**Arabidopsis thaliana Xaa-Pro dipeptidase (At4g29490) [AT4G29490]**

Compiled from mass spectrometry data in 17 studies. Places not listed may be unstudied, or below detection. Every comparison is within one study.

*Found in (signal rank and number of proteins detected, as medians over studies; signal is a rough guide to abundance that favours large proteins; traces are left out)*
* seed; #1500 of 7800 (1 study)
* leaf epidermis (Arabidopsis thaliana with Fusarium graminearum); #1900 of 3600 (1 study)
* leaf epidermis; #2000 of 3700 (1 study)
* seedling; #2600 of 6100 (5 studies, 1700 to 3300)
* whole plant; #2800 of 4900 (3 studies, 1400 to 7200)
* shoot; #3100 of 4800 (2 studies, 2300 to 4000)
* cell suspension culture; #3200 of 4800 (1 study)
* root; #4200 of 7100 (4 studies, 1900 to 5200)

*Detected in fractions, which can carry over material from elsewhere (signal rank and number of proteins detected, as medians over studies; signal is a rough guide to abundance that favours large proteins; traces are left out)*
* seed, polysomes; #1100 of 5300 (1 study)

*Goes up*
* imbibed (48 h) vs after-ripened seeds, monosomal fraction — seeds of Arabidopsis thaliana accession Cvi-0 — 2.4-fold (n=3)
* Cvi-0 vs Col-0, imbibed seeds, monosomal fraction — seeds of Arabidopsis thaliana accession Cvi-0 vs seeds of Arabidopsis thaliana accession Col-0 — 3.7-fold (n=3)
* Cvi-0 vs Col-0, imbibed seeds, polysomal fraction — seeds of Arabidopsis thaliana accession Cvi-0 vs seeds of Arabidopsis thaliana accession Col-0 — 2-fold (n=3)
* nitrogen starvation vs control with nitrogen — Arabidopsis thaliana Col-0 plants — 2.3-fold (n=4)
* carbon starvation vs control with carbon, in atg5 knockout — Arabidopsis thaliana plants — 2.5-fold (n=4)
* nitrogen starvation vs control with nitrogen, in atg5 knockout — Arabidopsis thaliana plants — 2.8-fold (n=4)
* carbon starvation vs control with carbon, in atg7 knockout — Arabidopsis thaliana plants — 1.9-fold (n=4); this study has 3 more such comparisons

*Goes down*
* phosphite vs phosphate-starved — Arabidopsis thaliana suspension cell cultures — 1.8-fold (n=4)
* imbibed (48 h) vs freshly harvested seeds, polysomal fraction — seeds of Arabidopsis thaliana accession Col-0 — 5-fold (n=3)